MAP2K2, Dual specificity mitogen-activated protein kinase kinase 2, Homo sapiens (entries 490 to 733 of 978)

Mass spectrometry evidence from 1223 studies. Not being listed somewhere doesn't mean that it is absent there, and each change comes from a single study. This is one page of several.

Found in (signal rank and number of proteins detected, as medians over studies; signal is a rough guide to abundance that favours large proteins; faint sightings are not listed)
T24 cells | rank 1700 of 4400 (4 studies, 980 to 2400)
bone marrow mesenchymal stromal cells | rank 1700 of 4800 (2 studies, 880 to 2600)
H460 cells | rank 2000 of 6500 (1 study)
epidermis | rank 1300 of 2600 (1 study)
lung endothelial cells | rank 2300 of 8500 (1 study)
786-O cells | rank 1100 of 1900 (2 studies)
MO3.13 cells | rank 1200 of 2400 (2 studies, 610 to 1900)
lymphoblastoid cells | rank 1500 of 3600 (2 studies, 800 to 2200)
colon mucosa | rank 1600 of 3700 (4 studies, 1300 to 2000)
H441 cells | rank 2200 of 7700 (2 studies, 840 to 3600)
HUVEC-CS cells | rank 2000 of 5900 (1 study)
MEG-01 cells | rank 2200 of 7300 (2 studies, 1400 to 2900)
tumor pericytes | rank 1900 of 5600 (1 study)
internal thoracic artery endothelial cells | rank 1400 of 3000 (1 study)
SGBS preadipocytes | rank 1300 of 2600 (1 study)
induced pluripotent stem cells | rank 2200 of 7300 (18 studies, middle half 1200 to 2800)
kidney endothelial cells | rank 2400 of 8500 (1 study)
NLF cells | rank 1500 of 3600 (1 study)
urothelial tumoroids | rank 1600 of 3800 (1 study)
HGEK-16 gingival keratinocytes (Homo sapiens with Aggregatibacter aphrophilus with Aggregatibacter actinomycetemcomitans) | rank 1500 of 3300 (1 study)
CD3+ T cells | rank 1400 of 3100 (1 study)
Huh7 cells | rank 2200 of 7300 (10 studies, middle half 1500 to 2800)
paraganglioma | rank 1500 of 3500 (1 study)
LS1034 cells | rank 2300 of 7900 (1 study)
HGEK-16 gingival keratinocytes | rank 1400 of 3100 (1 study)
C-28/I2 cells | rank 1600 of 3800 (1 study)
hippocampal graft (Homo sapiens with Mus musculus) | rank 2300 of 7600 (1 study)
bladder cancer cell lines | rank 1800 of 4900 (1 study)
A2780 cells | rank 2000 of 6100 (4 studies, 850 to 2600)
3D bone model | rank 1500 of 3300 (1 study)
HEL92.1.7 cells | rank 2000 of 5800 (1 study)
HGEK-16 gingival keratinocytes (Homo sapiens with Aggregatibacter aphrophilus) | rank 1500 of 3300 (1 study)
BT-474 cells | rank 2000 of 5800 (4 studies, 1500 to 2500)
Huh7 cells (Homo sapiens with Severe acute respiratory syndrome coronavirus 2) | rank 2000 of 5900 (2 studies, 1300 to 2800)
brain endothelial cells | rank 2400 of 8500 (1 study)
cardiac endothelial cells | rank 2400 of 8400 (1 study)
astrocytes | rank 1700 of 4000 (3 studies, 1600 to 2300)
liver endothelial cells | rank 2400 of 8400 (1 study)
pancreatic duct-like organoids | rank 1900 of 5200 (2 studies, 1800 to 2000)
SW48 cells | rank 1500 of 3400 (1 study)
Caco-2 cells (Homo sapiens with Severe acute respiratory syndrome coronavirus 2) | rank 1900 of 5100 (4 studies, 1300 to 2600)
perirhinal cortex | rank 1900 of 4900 (1 study)
myotubes | rank 1900 of 4800 (1 study)
coronary artery endothelial cells | rank 1700 of 3900 (2 studies, 1300 to 2100)
SIG-M5 cells | rank 2000 of 5800 (1 study)
NB4 cells | rank 2100 of 6000 (1 study)
iPSC-derived macrophages | rank 1800 of 4500 (4 studies, 1500 to 4100)
brain microvascular endothelial cells | rank 1900 of 4900 (5 studies, 990 to 2300)
ECRF24 cells | rank 1500 of 3300 (1 study)
CD4+CCR6+ T cells | rank 1900 of 5000 (1 study)
endothelial colony forming cells | rank 2500 of 8300 (1 study)
DAOY cells | rank 2100 of 5900 (2 studies, 1300 to 2900)
ascending colon | rank 1300 of 2300 (1 study)
pancreatic β-like cell spheroids | rank 1300 of 2400 (1 study)
neural stem cells | rank 2500 of 8400 (2 studies, 2300 to 2700)
trophectoderm-like cells | rank 2500 of 8600 (1 study)
pancreatic neuroendocrine neoplasm | rank 2300 of 7000 (1 study)
A1847 cells | rank 1800 of 4400 (1 study)
LUHMES cells | rank 1900 of 4700 (2 studies, 1800 to 1900)
RKO cells | rank 2000 of 5200 (9 studies, middle half 1800 to 2800)
medulla oblongata | rank 1500 of 2900 (1 study)
HCA2 fibroblasts | rank 1200 of 2000 (1 study)
colon submucosa/wall | rank 1500 of 3000 (1 study)
Huh7 cells (Homo sapiens with SARS coronavirus) | rank 2200 of 6500 (1 study)
aortic endothelial cells | rank 2100 of 6100 (2 studies, 1800 to 2500)
bone marrow leukemic blasts | rank 1300 of 2200 (1 study)
prostate | rank 1900 of 4700 (2 studies, 1400 to 2400)
brown adipocytes | rank 1500 of 3100 (1 study)
EA.hy926 cells | rank 2500 of 7900 (2 studies, 2300 to 2600)
thoracic aorta | rank 2300 of 6800 (1 study)
embryoid bodies | rank 2400 of 7200 (1 study)
iris | rank 1500 of 2800 (1 study)
skeletal muscle fibers | rank 1300 of 2300 (2 studies, 1100 to 1600)
SU-DIPGXIII cells | rank 1400 of 2600 (1 study)
pelvis bone marrow | rank 2100 of 5500 (1 study)
CD8+ T cells | rank 1400 of 2400 (2 studies, 1300 to 1400)
low-density neutrophils | rank 1600 of 3200 (1 study)
SK-OV-3 cells | rank 1900 of 4400 (4 studies, 600 to 2700)
stem cell-derived cardiomyocyte aggregates | rank 1800 of 4000 (1 study)
T-REx-293 cells | rank 2400 of 7100 (2 studies, 2000 to 2700)
medulloblastoma | rank 2500 of 7700 (2 studies, 2100 to 2800)
A375 cells | rank 2200 of 5900 (12 studies, middle half 1100 to 2400)
embryonic stem cells | rank 2400 of 7100 (6 studies, 1200 to 3800)
THP-1 cells (Homo sapiens with Mycobacterium marinum) | rank 1600 of 3100 (1 study)
liver | rank 2000 of 4800 (17 studies, middle half 1700 to 2500)
mammary xenograft tumor (Homo sapiens with Mus musculus) | rank 2500 of 8100 (1 study)
Caki-2 cells | rank 1600 of 3300 (1 study)
neural progenitor cells | rank 2400 of 7300 (3 studies, 2100 to 2800)
CD4+ T cells | rank 2000 of 5200 (4 studies, 910 to 3100)
left ventricle | rank 1900 of 4700 (4 studies, 1500 to 2500)
thyroid gland | rank 1800 of 4100 (2 studies, 1800 to 1900)
AML cells | rank 2200 of 5800 (4 studies, 1700 to 2600)
stratum corneum | rank 1700 of 3500 (1 study)
MDA-MB-231-LM2 cells | rank 2100 of 5600 (1 study)
NCI-H2030 cells | rank 2100 of 5600 (2 studies)
AMO-1 cells | rank 2100 of 5300 (1 study)
Caco-2 cells | rank 2000 of 4900 (6 studies, 960 to 4000)
urothelial tumor cells | rank 1800 of 3700 (1 study)
peripheral blood leukemia cells | rank 2200 of 5600 (3 studies, 1800 to 2800)
SeAx cells | rank 1700 of 3500 (1 study)
lung adenocarcinoma cells | rank 2400 of 7100 (2 studies, 2300 to 2600)
luminal progenitor cells | rank 2200 of 5800 (1 study)
placental villi | rank 1700 of 3200 (1 study)
low-grade serous ovarian carcinoma cell lines | rank 2200 of 5500 (1 study)
pericytes | rank 2400 of 6500 (1 study)
MUTZ-3 cells | rank 1900 of 4200 (1 study)
Caki-1 cells | rank 1500 of 2800 (2 studies, 1200 to 1900)
CD4+ CAR-T cells | rank 2100 of 5100 (1 study)
chronic lymphocytic leukemia cells | rank 1800 of 3800 (3 studies, 780 to 2400)
skin tumor | rank 2400 of 6500 (1 study)
cardiac microtissue | rank 1700 of 3300 (1 study)
Huh7 cells (Homo sapiens with MERS coronavirus) | rank 2500 of 6900 (1 study)
iPSC-derived retinal pigment epithelium | rank 2600 of 7600 (1 study)
neuroblastoma cells | rank 1500 of 2700 (2 studies, 980 to 2100)
MKN cells | rank 1400 of 2200 (1 study)
HCT-15 cells | rank 2300 of 5900 (2 studies, 1400 to 3200)
metastatic pancreatic ductal adenocarcinoma tumor | rank 2500 of 7000 (1 study)
Calu-3 cells (Homo sapiens with Severe acute respiratory syndrome coronavirus 2) | rank 2600 of 7400 (4 studies, 1400 to 3800)
trophectoderm stem cells | rank 1700 of 3000 (1 study)
OE33 cells | rank 2000 of 4600 (2 studies, 2000 to 2100)
transplanted colon organoids | rank 2100 of 4700 (1 study)
entorhinal cortex | rank 2100 of 4800 (1 study)
astrocytes (Homo sapiens with Severe acute respiratory syndrome coronavirus 2) | rank 2300 of 5600 (1 study)
Flp-In T-REx 293 cells | rank 2800 of 8300 (1 study)
pericytes (Homo sapiens with Severe acute respiratory syndrome coronavirus 2) | rank 2500 of 6500 (1 study)
HPNE cells | rank 2100 of 4900 (1 study)
HK-2 cells | rank 2100 of 4600 (2 studies, 1300 to 2900)
NBL-S cells | rank 1900 of 3900 (1 study)
OVSAHO cells | rank 2200 of 5000 (1 study)
iPS cells | rank 1900 of 3800 (4 studies, 1900 to 2000)
SK-N-SH cells (Homo sapiens with Severe acute respiratory syndrome coronavirus 2) | rank 2100 of 4600 (1 study)
LN-18 cells | rank 1500 of 2300 (1 study)
LS174T cells | rank 2100 of 4700 (2 studies, 1500 to 2700)
kidney organoids | rank 1900 of 3800 (2 studies, 1600 to 2200)
HGEK-16 gingival keratinocytes (Homo sapiens with Aggregatibacter actinomycetemcomitans) | rank 1800 of 3300 (1 study)
pericytes (Homo sapiens with Human immunodeficiency virus 1 with Severe acute respiratory syndrome coronavirus 2) | rank 2500 of 6500 (1 study)
hTERT-BJ-5ta fibroblasts | rank 1500 of 2300 (1 study)
HepaRG cells | rank 1500 of 2200 (2 studies, 1400 to 1500)
fibroblasts (Homo sapiens with Human betaherpesvirus 5) | rank 2600 of 6900 (1 study)
EBC-1 cells | rank 2200 of 5000 (2 studies, 1700 to 2700)
EGI-1 cells | rank 2400 of 5800 (1 study)
HLE-B3 cells | rank 2100 of 4600 (1 study)
osteosarcoma cells | rank 2600 of 7100 (1 study)
IMR-32 cells | rank 1800 of 3200 (1 study)
H9 embryonic stem cells | rank 2100 of 4600 (1 study)
epidermal keratinocytes | rank 1600 of 2500 (2 studies, 650 to 2500)
OVCAR-3 cells | rank 2900 of 8700 (2 studies, 2200 to 3600)
skin mast cells | rank 1700 of 2900 (1 study)
giant cell tumor of bone cells | rank 2600 of 7000 (1 study)
gingival crevicular fluid (Homo sapiens with microbial community) | rank 1600 of 2500 (1 study)
cholangiocytes | rank 2700 of 7500 (1 study)
KBM-7 cells | rank 2800 of 7500 (1 study)
C3A cells | rank 1900 of 3400 (1 study)
OV231 cells | rank 2700 of 7200 (1 study)
olfactory neuroepithelial cells | rank 1700 of 2900 (1 study)
TIG-3 cells | rank 2600 of 6700 (1 study)
amnion | rank 1500 of 2100 (1 study)
AML blasts | rank 2400 of 5800 (2 studies, 2300 to 2600)
Capan-2 cells | rank 2000 of 3700 (2 studies, 980 to 2900)
cardiac organoids | rank 2300 of 5200 (2 studies, 2200 to 2500)
podocytes | rank 1800 of 2900 (1 study)
myocardium | rank 1700 of 2800 (1 study)
pancreatic stroma | rank 2400 of 5300 (1 study)
monocytes (Homo sapiens with Zika virus) | rank 1700 of 2800 (1 study)
lung microvascular endothelial cells | rank 2200 of 4600 (1 study)
skin organoid epidermis | rank 2800 of 7100 (1 study)
skin | rank 2000 of 3700 (7 studies, 1100 to 2700)
exocrine pancreas | rank 2500 of 5800 (2 studies, 2100 to 3000)
endometrium | rank 2100 of 4000 (1 study)
DKFZ-BT66 cells | rank 2500 of 5700 (1 study)
adipose tissue mast cells | rank 1800 of 3000 (1 study)
frontal lobe | rank 1800 of 2900 (1 study)
H226 cells | rank 1900 of 3100 (1 study)
telencephalic organoids | rank 2600 of 5900 (1 study)
SK-HEP-1 cells | rank 2000 of 3600 (1 study)
astrocytes (Homo sapiens with Human immunodeficiency virus 1 with Severe acute respiratory syndrome coronavirus 2) | rank 2500 of 5600 (1 study)
CuFi-5 cells | rank 2000 of 3700 (1 study)
lung tumor | rank 2300 of 4700 (5 studies, 1100 to 3100)
iPSC-derived endothelial cells | rank 2800 of 6700 (1 study)
craniopharyngioma | rank 2100 of 3600 (1 study)
pelvis | rank 2500 of 5400 (1 study)
epidermis of skin equivalent | rank 2100 of 3700 (1 study)
monocytes | rank 1900 of 3000 (3 studies, 1700 to 2000)
KM12 cells | rank 2600 of 5500 (2 studies, 1100 to 4000)
colorectal adenoma | rank 2500 of 5200 (2 studies, 2200 to 2800)
CHLA-266 cells | rank 1800 of 2700 (1 study)
CD34+ bone marrow cells | rank 2200 of 4100 (1 study)
PC-3 and PC-3M cells | rank 1800 of 2600 (1 study)
intermediate monocytes | rank 2200 of 4100 (1 study)
breast | rank 2700 of 5900 (3 studies, 1200 to 3400)
kidney | rank 2400 of 4500 (3 studies, 1500 to 2600)
mitral valve | rank 1900 of 3000 (1 study)
hepatocyte spheroids | rank 2100 of 3400 (2 studies, 1700 to 2400)
ileum | rank 2100 of 3500 (1 study)
tonsil | rank 2500 of 5000 (1 study)
dorsolateral prefrontal cortex | rank 1900 of 2800 (1 study)
KURAMOCHI cells | rank 2600 of 5100 (1 study)
SK-BR-3 cells | rank 2700 of 5600 (3 studies, 1700 to 3100)
dentate gyrus | rank 2500 of 4900 (1 study)
tumor | rank 2900 of 6200 (1 study)
HEL cells | rank 2700 of 5500 (1 study)
adipocytes | rank 2200 of 3700 (2 studies, 2100 to 2400)
peripheral blood AML blasts | rank 2700 of 5500 (1 study)
Calu-3 cells | rank 3200 of 7400 (2 studies, 2800 to 3600)
CaOV3 cells | rank 2600 of 5000 (1 study)
macrophages | rank 2300 of 3900 (1 study)
skull bone marrow | rank 2400 of 4300 (1 study)
limbal epithelial stem cells | rank 2400 of 4100 (1 study)
glioblastoma stem cells | rank 2200 of 3400 (1 study)
ACHN cells | rank 2200 of 3400 (1 study)
cervical squamous cell carcinoma cells | rank 3000 of 6300 (1 study)
mature monocyte-derived dendritic cells | rank 2400 of 3800 (1 study)
sensorimotor cortex | rank 2200 of 3200 (1 study)
IGROV1 cells | rank 2800 of 5200 (1 study)
RERF-LC-KJ cells | rank 2200 of 3300 (1 study)
monocyte-derived mature dendritic cells | rank 2400 of 3900 (1 study)
glioblastoma primary cells | rank 2200 of 3200 (1 study)
hepatocytes | rank 2600 of 4500 (3 studies, 2500 to 2800)
neuroepithelial stem cells | rank 2200 of 3200 (1 study)
ABC-1 cells | rank 2300 of 3300 (1 study)
ES-2 cells | rank 2700 of 4800 (1 study)
mature monocyte-derived dendritic cells (Homo sapiens with human herpesvirus 2) | rank 2400 of 3800 (1 study)
mature monocyte-derived dendritic cells (Homo sapiens with human herpesvirus 1) | rank 2400 of 3800 (1 study)
KYSE-270 cells | rank 3600 of 8300 (1 study)
middle temporal gyrus | rank 2300 of 3200 (1 study)
SCaBER cells | rank 2900 of 5400 (1 study)
monocyte-derived mature dendritic cells (Homo sapiens with Human alphaherpesvirus 1) | rank 2500 of 3900 (1 study)
femoral artery | rank 2400 of 3600 (1 study)
naive pluripotent stem cells | rank 2600 of 4300 (1 study)
teratoma | rank 2300 of 3400 (1 study)
SU.86.86 cells | rank 3600 of 7900 (1 study)
bronchoalveolar lavage fluid | rank 2800 of 4600 (1 study)
right atrial appendage | rank 2600 of 3900 (1 study)
pancreatic islets | rank 2800 of 4700 (3 studies, 1600 to 3000)
iPSC-derived cardiomyocyte differentiation culture | rank 2700 of 4400 (1 study)
interventricular septum | rank 3000 of 5400 (1 study)
double-positive cells | rank 3100 of 5800 (1 study)
NCI-H1568 cells | rank 3500 of 7200 (1 study)
pancreatic cancer cell lines | rank 2400 of 3500 (1 study)
monocyte-derived mature dendritic cells (Homo sapiens with Human alphaherpesvirus 2) | rank 2600 of 3900 (1 study)
JHOC-5 cells | rank 3500 of 6900 (2 studies, 3200 to 3800)
neurons | rank 3300 of 5800 (1 study)
BeWo b30 cells | rank 2800 of 4000 (1 study)
PEO1 cells | rank 3700 of 6300 (1 study)